## SNCB, Beta-synuclein in Macaca mulatta

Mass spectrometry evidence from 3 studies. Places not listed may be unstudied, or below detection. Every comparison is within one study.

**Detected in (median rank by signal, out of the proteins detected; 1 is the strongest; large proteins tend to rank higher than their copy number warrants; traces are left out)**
• superior temporal gyrus; #48 of 6000 (1 study)
• supramarginal gyrus; #63 of 6200 (1 study)
• primary visual cortex; #32 of 1200 (1 study)
• entorhinal cortex; #37 of 1300 (1 study)
• frontal pole; #94 of 6000 (1 study)
• dorsolateral prefrontal cortex; #42 of 1100 (1 study)
• hippocampus; #100 of 5800 (1 study)
• hypothalamus; #110 of 6100 (1 study)
• pituitary gland; #2200 of 7200 (1 study)
• adrenal gland; #4900 of 7100 (1 study)

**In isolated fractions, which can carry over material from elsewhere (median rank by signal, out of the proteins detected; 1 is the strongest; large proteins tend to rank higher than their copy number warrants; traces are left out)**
• prefrontal cortex, heat-stable fraction; #70 of 1200 (1 study)